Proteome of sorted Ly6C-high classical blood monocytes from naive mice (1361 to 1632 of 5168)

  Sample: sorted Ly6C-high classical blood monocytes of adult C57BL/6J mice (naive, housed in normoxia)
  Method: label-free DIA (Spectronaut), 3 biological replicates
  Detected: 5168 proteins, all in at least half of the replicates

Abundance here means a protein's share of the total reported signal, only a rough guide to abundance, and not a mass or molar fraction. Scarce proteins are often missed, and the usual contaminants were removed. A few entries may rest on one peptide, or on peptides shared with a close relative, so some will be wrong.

  Ndufb11 (NADH dehydrogenase [ubiquinone] 1 beta subcomplex subunit 11, mitochondrial) | 60 ppm
  Eif5b (Eukaryotic translation initiation factor 5B) | 60 ppm
  Sod2 (Superoxide dismutase [Mn], mitochondrial) | 60 ppm
  Cbx1 (Chromobox protein homolog 1) | 60 ppm
  Emd (Emerin) | 60 ppm
  Paxbp1 (PAX3- and PAX7-binding protein 1) | 60 ppm
  Svil (Supervillin) | 60 ppm
  Pafah1b1 (Platelet-activating factor acetylhydrolase IB subunit beta) | 59 ppm
  Oxct1 (Succinyl-CoA:3-ketoacid coenzyme A transferase 1, mitochondrial) | 59 ppm
  Suco (SUN domain-containing ossification factor) | 59 ppm
  Snx3 (Sorting nexin-3) | 59 ppm
  Sf3b5 (Splicing factor 3B subunit 5) | 59 ppm
  Arl8b (ADP-ribosylation factor-like protein 8B) | 59 ppm
  Sorl1 (Sortilin-related receptor) | 59 ppm
  Ap3s1 (AP-3 complex subunit sigma-1) | 59 ppm
  Kctd8 (BTB/POZ domain-containing protein KCTD8) | 59 ppm
  Cstf2 (Cleavage stimulation factor subunit 2) | 59 ppm
  Serpine2 (Glia-derived nexin) | 59 ppm
  Arhgap15 (Rho GTPase-activating protein 15) | 59 ppm
  Pgp (Glycerol-3-phosphate phosphatase) | 59 ppm
  Arhgef7 (Rho guanine nucleotide exchange factor 7) | 58 ppm
  Rbms1 (RNA-binding motif, single-stranded-interacting protein 1) | 58 ppm
  Cpsf7 (Cleavage and polyadenylation specificity factor subunit 7) | 58 ppm
  Tcerg1 (Transcription elongation regulator 1) | 58 ppm
  Ehd3 (EH domain-containing protein 3) | 58 ppm
  Stat5b (Signal transducer and activator of transcription 5B) | 58 ppm
  Pik3r1 (Phosphatidylinositol 3-kinase regulatory subunit alpha) | 58 ppm
  Ndrg1 (Protein NDRG1) | 58 ppm
  Gabpa (GA-binding protein alpha chain) | 58 ppm
  Tap2 (Antigen peptide transporter 2) | 58 ppm
  Stag1 (Cohesin subunit SA-1) | 58 ppm
  Picalm (Phosphatidylinositol-binding clathrin assembly protein) | 58 ppm
  Smarcb1 (SWI/SNF-related matrix-associated actin-dependent regulator of chromatin subfamily B member 1) | 58 ppm
  Nsun2 (RNA cytosine C(5)-methyltransferase NSUN2) | 58 ppm
  Pstpip2 (Proline-serine-threonine phosphatase-interacting protein 2) | 58 ppm
  Phf5a (PHD finger-like domain-containing protein 5A) | 58 ppm
  Psmd1 (26S proteasome non-ATPase regulatory subunit 1) | 58 ppm
  Apaf1 (Apoptotic protease-activating factor 1) | 58 ppm
  Pitpnm1 (Membrane-associated phosphatidylinositol transfer protein 1) | 58 ppm
  Trappc3 (Trafficking protein particle complex subunit 3) | 57 ppm
  Crnkl1 (Crooked neck-like protein 1) | 57 ppm
  Sptb (Spectrin beta chain, erythrocytic) | 57 ppm
  Tom1 (Target of Myb1 membrane trafficking protein) | 57 ppm
  Kif2c (Kinesin-like protein KIF2C) | 57 ppm
  Ndufb4 (NADH dehydrogenase [ubiquinone] 1 beta subcomplex subunit 4) | 57 ppm
  Rtn3 (Reticulon-3) | 57 ppm
  Xpnpep1 (Xaa-Pro aminopeptidase 1) | 57 ppm
  Rab27b (Ras-related protein Rab-27B) | 57 ppm
  Brd4 (Bromodomain-containing protein 4) | 57 ppm
  Nup54 (Nuclear pore complex protein Nup54) | 57 ppm
  Kpna4 (Importin subunit alpha-3) | 57 ppm
  Tars1 (Threonine--tRNA ligase 1, cytoplasmic) | 57 ppm
  Prkacb (cAMP-dependent protein kinase catalytic subunit beta) | 57 ppm
  Lrpap1 (Alpha-2-macroglobulin receptor-associated protein) | 57 ppm
  Zdhhc13 (Palmitoyltransferase ZDHHC13) | 57 ppm
  Hadh (Hydroxyacyl-coenzyme A dehydrogenase, mitochondrial) | 57 ppm
  Mrps22 (Small ribosomal subunit protein mS22) | 57 ppm
  Stk4 (Serine/threonine-protein kinase 4) | 57 ppm
  Ranbp3 (Ran-binding protein 3) | 57 ppm
  Lrrfip2 (Leucine-rich repeat flightless-interacting protein 2) | 57 ppm
  Ctnnbl1 (Beta-catenin-like protein 1) | 57 ppm
  Npm3 (Nucleoplasmin-3) | 57 ppm
  Txndc17 (Thioredoxin domain-containing protein 17) | 57 ppm
  Chdh (Choline dehydrogenase, mitochondrial) | 56 ppm
  Ifi35 (Interferon-induced 35 kDa protein homolog) | 56 ppm
  Rp2 (Protein XRP2) | 56 ppm
  Synj1 (Synaptojanin-1) | 56 ppm
  Fip1l1 (Pre-mRNA 3'-end-processing factor FIP1) | 56 ppm
  Zc3hav1 (Zinc finger CCCH-type antiviral protein 1) | 56 ppm
  Atp6v1c1 (V-type proton ATPase subunit C 1) | 56 ppm
  Prrc2c (Protein PRRC2C) | 56 ppm
  Lsm12 (Protein LSM12) | 56 ppm
  Prex1 (Phosphatidylinositol 3,4,5-trisphosphate-dependent Rac exchanger 1 protein) | 56 ppm
  Plch1 (1-phosphatidylinositol 4,5-bisphosphate phosphodiesterase eta-1) | 56 ppm
  Papss2 (Bifunctional 3'-phosphoadenosine 5'-phosphosulfate synthase 2) | 55 ppm
  Dhrs4 (Dehydrogenase/reductase SDR family member 4) | 55 ppm
  Psmb4 (Proteasome subunit beta type-4) | 55 ppm
  Arg2 (Arginase-2, mitochondrial) | 55 ppm
  Syne3 (Nesprin-3) | 55 ppm
  Rpa2 (Replication protein A 32 kDa subunit) | 55 ppm
  Sbds (Ribosome maturation protein SBDS) | 55 ppm
  Mansc1 (MANSC domain-containing protein 1) | 55 ppm
  Oat (Ornithine aminotransferase, mitochondrial) | 55 ppm
  Lamtor5 (Ragulator complex protein LAMTOR5) | 55 ppm
  Arhgef2 (Rho guanine nucleotide exchange factor 2) | 55 ppm
  Ccr2 (C-C chemokine receptor type 2) | 55 ppm
  Dnm1l (Dynamin-1-like protein) | 55 ppm
  Naxe (NAD(P)H-hydrate epimerase) | 55 ppm
  Pitpna (Phosphatidylinositol transfer protein alpha isoform) | 55 ppm
  Tpm1 (Tropomyosin alpha-1 chain) | 55 ppm
  Tppp3 (Tubulin polymerization-promoting protein family member 3) | 55 ppm
  Gyg1 (Glycogenin-1) | 55 ppm
  Eif5 (Eukaryotic translation initiation factor 5) | 55 ppm
  Ranbp2 (E3 SUMO-protein ligase RanBP2) | 55 ppm
  Btk (Tyrosine-protein kinase BTK) | 55 ppm
  Zbp1 (Z-DNA-binding protein 1) | 55 ppm
  Nsrp1 (Nuclear speckle splicing regulatory protein 1) | 55 ppm
  Hmgcl (Hydroxymethylglutaryl-CoA lyase, mitochondrial) | 55 ppm
  Ddx19a (ATP-dependent RNA helicase DDX19A) | 55 ppm
  Lnpep (Leucyl-cystinyl aminopeptidase) | 55 ppm
  Mical1 ([F-actin]-monooxygenase MICAL1) | 55 ppm
  Dop1b (Protein DOP1B) | 54 ppm
  Edc4 (Enhancer of mRNA-decapping protein 4) | 54 ppm
  Ptpro (Receptor-type tyrosine-protein phosphatase O) | 54 ppm
  Rnmt (mRNA cap guanine-N(7) methyltransferase) | 54 ppm
  Rbm12 (RNA-binding protein 12) | 54 ppm
  Gnpda1 (Glucosamine-6-phosphate deaminase 1) | 54 ppm
  Pfn3 (Profilin-3) | 54 ppm
  Tbl1xr1 (F-box-like/WD repeat-containing protein TBL1XR1) | 54 ppm
  Bag2 (BAG family molecular chaperone regulator 2) | 54 ppm
  Dhrs7 (Dehydrogenase/reductase SDR family member 7) | 54 ppm
  Cpsf3 (Cleavage and polyadenylation specificity factor subunit 3) | 54 ppm
  Sephs1 (Selenide, water dikinase 1) | 54 ppm
  Gatad2a (Transcriptional repressor p66 alpha) | 54 ppm
  Ptprj (Receptor-type tyrosine-protein phosphatase eta) | 54 ppm
  Morc3 (MORC family CW-type zinc finger protein 3) | 54 ppm
  Paics (Bifunctional phosphoribosylaminoimidazole carboxylase/phosphoribosylaminoimidazole succinocarboxamide synthetase) | 54 ppm
  Idh3g (Isocitrate dehydrogenase [NAD] subunit gamma 1, mitochondrial) | 54 ppm
  Hdgfl2 (Hepatoma-derived growth factor-related protein 2) | 53 ppm
  Tnfaip8l2 (Tumor necrosis factor alpha-induced protein 8-like protein 2) | 53 ppm
  Myadm (Myeloid-associated differentiation marker) | 53 ppm
  Rfc4 (Replication factor C subunit 4) | 53 ppm
  Nxf1 (Nuclear RNA export factor 1) | 53 ppm
  Usp10 (Ubiquitin carboxyl-terminal hydrolase 10) | 53 ppm
  Q3UE31 (Uncharacterized protein KIAA0930 homolog) | 53 ppm
  Prpf3 (U4/U6 small nuclear ribonucleoprotein Prp3) | 53 ppm
  Ccdc124 (Coiled-coil domain-containing protein 124) | 53 ppm
  Abraxas2 (BRISC complex subunit Abraxas 2) | 53 ppm
  Snap29 (Synaptosomal-associated protein 29) | 53 ppm
  Prep (Prolyl endopeptidase) | 53 ppm
  Ppm1g (Protein phosphatase 1G) | 53 ppm
  Ndufa13 (NADH dehydrogenase [ubiquinone] 1 alpha subcomplex subunit 13) | 53 ppm
  Itpr1 (Inositol 1,4,5-trisphosphate-gated calcium channel ITPR1) | 53 ppm
  Scfd1 (Sec1 family domain-containing protein 1) | 53 ppm
  Cd68 (Macrosialin) | 53 ppm
  Srprb (Signal recognition particle receptor subunit beta) | 53 ppm
  Eif2s3x (Eukaryotic translation initiation factor 2 subunit 3, X-linked) | 53 ppm
  Apmap (Adipocyte plasma membrane-associated protein) | 53 ppm
  Vdac1 (Non-selective voltage-gated ion channel VDAC1) | 52 ppm
  Sars1 (Serine--tRNA ligase, cytoplasmic) | 52 ppm
  Selenbp1/Selenbp2 (Methanethiol oxidase) | 52 ppm
  Gnas (Guanine nucleotide-binding protein G(s) subunit alpha isoforms short) | 52 ppm
  Ppp6r1 (Serine/threonine-protein phosphatase 6 regulatory subunit 1) | 52 ppm
  P03987 (Ig gamma-3 chain C region) | 52 ppm
  Capn15 (Calpain-15) | 52 ppm
  Ythdf3 (YTH domain-containing family protein 3) | 52 ppm
  Lsm5 (U6 snRNA-associated Sm-like protein LSm5) | 52 ppm
  Rala (Ras-related protein Ral-A) | 52 ppm
  Psmb7 (Proteasome subunit beta type-7) | 52 ppm
  Ubtf (Nucleolar transcription factor 1) | 52 ppm
  Abr (Active breakpoint cluster region-related protein) | 52 ppm
  Snrpc (U1 small nuclear ribonucleoprotein C) | 52 ppm
  Rab8b (Ras-related protein Rab-8B) | 52 ppm
  Tial1 (Nucleolysin TIAR) | 52 ppm
  Itga4 (Integrin alpha-4) | 51 ppm
  Pqbp1 (Polyglutamine-binding protein 1) | 51 ppm
  Cyth4 (Cytohesin-4) | 51 ppm
  Dpm3 (Dolichol-phosphate mannosyltransferase subunit 3) | 51 ppm
  Zeb2 (Zinc finger E-box-binding homeobox 2) | 51 ppm
  Aimp2 (Aminoacyl tRNA synthase complex-interacting multifunctional protein 2) | 51 ppm
  Larp7 (La-related protein 7) | 51 ppm
  H2bu2 (H2B.U histone 2) | 51 ppm
  Gbp3 (Guanylate-binding protein 3) | 51 ppm
  Nmt1 (Glycylpeptide N-tetradecanoyltransferase 1) | 51 ppm
  Rbm17 (Splicing factor 45) | 51 ppm
  Nop2 (28S rRNA (cytosine-C(5))-methyltransferase) | 51 ppm
  Prdx4 (Peroxiredoxin-4) | 51 ppm
  Ubac2 (Ubiquitin-associated domain-containing protein 2) | 51 ppm
  Mtap (S-methyl-5'-thioadenosine phosphorylase) | 51 ppm
  Prkar1a (cAMP-dependent protein kinase type I-alpha regulatory subunit) | 51 ppm
  Phf2 (Lysine-specific demethylase PHF2) | 51 ppm
  Cd48 (CD48 antigen) | 51 ppm
  Dhfr (Dihydrofolate reductase) | 51 ppm
  Nsfl1c (NSFL1 cofactor p47) | 51 ppm
  Padi4 (Protein-arginine deiminase type-4) | 51 ppm
  Tomm70 (Mitochondrial import receptor subunit TOM70) | 51 ppm
  Gns (N-acetylglucosamine-6-sulfatase) | 51 ppm
  Adsl (Adenylosuccinate lyase) | 51 ppm
  Hsph1 (Heat shock protein 105 kDa) | 51 ppm
  Flot2 (Flotillin-2) | 51 ppm
  Adh5 (Alcohol dehydrogenase class-3) | 51 ppm
  Cpt1a (Carnitine O-palmitoyltransferase 1, liver isoform) | 51 ppm
  Eml4 (Echinoderm microtubule-associated protein-like 4) | 50 ppm
  Bag6 (Large proline-rich protein BAG6) | 50 ppm
  Plbd2 (Putative phospholipase B-like 2) | 50 ppm
  Stk26 (Serine/threonine-protein kinase 26) | 50 ppm
  Ncbp1 (Nuclear cap-binding protein subunit 1) | 50 ppm
  Snrpb2 (U2 small nuclear ribonucleoprotein B'') | 50 ppm
  Ncln (BOS complex subunit NCLN) | 50 ppm
  Gorasp2 (Golgi reassembly-stacking protein 2) | 50 ppm
  Pmpcb (Mitochondrial-processing peptidase subunit beta) | 50 ppm
  Taok3 (Serine/threonine-protein kinase TAO3) | 50 ppm
  Herc4 (Probable E3 ubiquitin-protein ligase HERC4) | 50 ppm
  Smndc1 (Survival of motor neuron-related-splicing factor 30) | 50 ppm
  Glrx (Glutaredoxin-1) | 50 ppm
  Ppp4c (Serine/threonine-protein phosphatase 4 catalytic subunit) | 50 ppm
  Pdlim5 (PDZ and LIM domain protein 5) | 50 ppm
  Pafah1b2 (Platelet-activating factor acetylhydrolase IB subunit alpha2) | 50 ppm
  Nup155 (Nuclear pore complex protein Nup155) | 50 ppm
  Fhod1 (FH1/FH2 domain-containing protein 1) | 50 ppm
  Trir (Telomerase RNA component interacting RNase) | 50 ppm
  Srrm1 (Serine/arginine repetitive matrix protein 1) | 50 ppm
  Pfdn1 (Prefoldin subunit 1) | 50 ppm
  Opa1 (Dynamin-like GTPase OPA1, mitochondrial) | 50 ppm
  Gmppb (Mannose-1-phosphate guanylyltransferase catalytic subunit beta) | 49 ppm
  Necap2 (Adaptin ear-binding coat-associated protein 2) | 49 ppm
  Adprh (ADP-ribosylhydrolase ARH1) | 49 ppm
  Snx6 (Sorting nexin-6) | 49 ppm
  Gpd2 (Glycerol-3-phosphate dehydrogenase, mitochondrial) | 49 ppm
  Nfyb (Nuclear transcription factor Y subunit beta) | 49 ppm
  Cers2 (Ceramide synthase 2) | 49 ppm
  Ogt (UDP-N-acetylglucosamine--peptide N-acetylglucosaminyltransferase 110 kDa subunit) | 49 ppm
  Luc7l (Putative RNA-binding protein Luc7-like 1) | 49 ppm
  Ppp1r2 (Protein phosphatase inhibitor 2) | 49 ppm
  Fyb1 (FYN-binding protein 1) | 49 ppm
  Ugp2 (UTP--glucose-1-phosphate uridylyltransferase) | 49 ppm
  Rbm22 (Pre-mRNA-splicing factor RBM22) | 49 ppm
  Sugt1 (Protein SGT1 homolog) | 49 ppm
  Rps6ka3 (Ribosomal protein S6 kinase alpha-3) | 49 ppm
  Gp5 (Platelet glycoprotein V) | 49 ppm
  Srp54 (Signal recognition particle subunit SRP54) | 49 ppm
  Rpa3 (Replication protein A 14 kDa subunit) | 49 ppm
  Creb1 (Cyclic AMP-responsive element-binding protein 1) | 49 ppm
  Dnajc10 (DnaJ homolog subfamily C member 10) | 49 ppm
  Ncapd2 (Condensin complex subunit 1) | 49 ppm
  Bcl7b (B-cell CLL/lymphoma 7 protein family member B) | 49 ppm
  Nrdc (Nardilysin) | 49 ppm
  Emilin2 (EMILIN-2) | 49 ppm
  Csnk2a1 (Casein kinase II subunit alpha) | 49 ppm
  Cmpk2 (UMP-CMP kinase 2, mitochondrial) | 49 ppm
  Usp8 (Ubiquitin carboxyl-terminal hydrolase 8) | 48 ppm
  Tifab (TRAF-interacting protein with FHA domain-containing protein B) | 48 ppm
  Casp8 (Caspase-8) | 48 ppm
  Csf1r (Macrophage colony-stimulating factor 1 receptor) | 48 ppm
  Pgam2 (Phosphoglycerate mutase 2) | 48 ppm
  Prps1 (Ribose-phosphate pyrophosphokinase 1) | 48 ppm
  Psmc6 (26S proteasome regulatory subunit 10B) | 48 ppm
  Acadvl (Very long-chain specific acyl-CoA dehydrogenase, mitochondrial) | 48 ppm
  Ppp2r2a (Serine/threonine-protein phosphatase 2A 55 kDa regulatory subunit B alpha isoform) | 48 ppm
  Lypla2 (Acyl-protein thioesterase 2) | 48 ppm
  Bzw2 (eIF5-mimic protein 1) | 48 ppm
  Pdcd5 (Programmed cell death protein 5) | 48 ppm
  Cherp (Calcium homeostasis endoplasmic reticulum protein) | 48 ppm
  Nup133 (Nuclear pore complex protein Nup133) | 48 ppm
  Msra (Mitochondrial peptide methionine sulfoxide reductase) | 48 ppm
  Dpp7 (Dipeptidyl peptidase 2) | 48 ppm
  Ist1 (IST1 homolog) | 48 ppm
  Ermp1 (Endoplasmic reticulum metallopeptidase 1) | 48 ppm
  Arsb (Arylsulfatase B) | 47 ppm
  Selenof (Selenoprotein F) | 47 ppm
  Mia2 (Melanoma inhibitory activity protein 2) | 47 ppm
  Pfdn6 (Prefoldin subunit 6) | 47 ppm
  Lrrc47 (Leucine-rich repeat-containing protein 47) | 47 ppm
  Ndufs5 (NADH dehydrogenase [ubiquinone] iron-sulfur protein 5) | 47 ppm
  Gps1 (COP9 signalosome complex subunit 1) | 47 ppm
  Selenoh (Selenoprotein H) | 47 ppm
  Rnaseh2b (Ribonuclease H2 subunit B) | 47 ppm
  Kdm4b (Lysine-specific demethylase 4B) | 47 ppm
  Nrf1 (Nuclear respiratory factor 1) | 47 ppm
  Xrn2 (5'-3' exoribonuclease 2) | 47 ppm
  Rpl36 (Large ribosomal subunit protein eL36) | 47 ppm
  Ube2m (NEDD8-conjugating enzyme Ubc12) | 47 ppm
  Hsd17b12 (Very-long-chain 3-oxoacyl-CoA reductase) | 47 ppm
  Galns (N-acetylgalactosamine-6-sulfatase) | 47 ppm
  Slfn8 (Schlafen family member 8) | 47 ppm
  Gga1 (ADP-ribosylation factor-binding protein GGA1) | 47 ppm
  Ap2a1 (AP-2 complex subunit alpha-1) | 47 ppm
  Dync1li2 (Cytoplasmic dynein 1 light intermediate chain 2) | 47 ppm
  Evl (Ena/VASP-like protein) | 47 ppm
  Cbx5 (Chromobox protein homolog 5) | 47 ppm
  Tmem109 (Voltage-gated monoatomic cation channel TMEM109) | 47 ppm
  Psmd9 (26S proteasome non-ATPase regulatory subunit 9) | 46 ppm